== Methyl beta-D-galactoside ==

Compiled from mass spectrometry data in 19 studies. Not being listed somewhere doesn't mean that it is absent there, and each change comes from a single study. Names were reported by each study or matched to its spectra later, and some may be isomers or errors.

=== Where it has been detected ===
- blood serum (Canis lupus familiaris) [2 studies]
- blood serum (Homo sapiens) [2 studies]
- liver (Mus musculus) [2 studies]
- eggs (Aedes albopictus) [1 study]
- whole animal (Aphaenogaster picea) [1 study]
- protonema (Ceratodon purpureus) [1 study]
- root (Cynodon transvaalensis with Belonolaimus longicaudatus) [1 study]
- pancreas (Homo sapiens) [1 study]
- blood plasma (Homo sapiens) [1 study]
- HT-29 cells (Homo sapiens) [1 study]
- urine (Homo sapiens) [1 study]
- blood plasma (Mus musculus) [1 study]
- kidney cortex (Mus musculus) [1 study]
- cecal contents (Mus musculus) [1 study]
- spleen (Mus musculus) [1 study]
- blood plasma (Tamiasciurus hudsonicus) [1 study]
- flag leaf (Triticum aestivum) [1 study]
- kernel (Zea mays) [1 study]
- dental plaque (microbial community with Homo sapiens) [1 study]

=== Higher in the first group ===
- SPF microbiota colonization vs germ-free — spleen of 12-week-old mice — 2× (n=7)

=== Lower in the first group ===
- simplified microbiota colonization vs germ-free — cecum content of 12-week-old mice — 3.2× (n=8)
- SPF microbiota colonization vs germ-free — cecum content of 12-week-old mice — 5.7× (n=7)
- high temperature vs control temperature, 7 days — flag leaves of stay-green bread wheat genotype — 1.5× (n=6)